PP_2875 Uncharacterized protein, Pseudomonas putida

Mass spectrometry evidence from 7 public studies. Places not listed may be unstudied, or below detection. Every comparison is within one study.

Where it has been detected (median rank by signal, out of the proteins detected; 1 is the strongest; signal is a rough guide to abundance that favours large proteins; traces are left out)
* cultured cells	#1000 of 2000 (4 studies, 360 to 1100)

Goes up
* Pseudomonas putida KT2440 strain HGL0500 cultured in M9 glucose medium; isoprenol vs no isoprenol: quantified only in 0500 isoprenol (n=3)
* Pseudomonas putida KT2440 wild-type strain cultures; acetate vs glucose as carbon source: 6.1x (n=3)

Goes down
* engineered Pseudomonas putida KT2440 strain 2162 cells; gacA deletion vs parent strain: quantified only in parent 2162 (n=4)
* Pseudomonas putida KT2440 wild-type strain cultures; glucose with acetate vs glucose alone: 5.3x (n=3)
* Pseudomonas putida KT2440 cells; 0.5 uM PQQ vs DMSO, start-phase culture: 3.3x (n=4)
* Pseudomonas putida KT2440 cells; 50 uM PQQ vs DMSO, start-phase culture: 3.1x (n=4)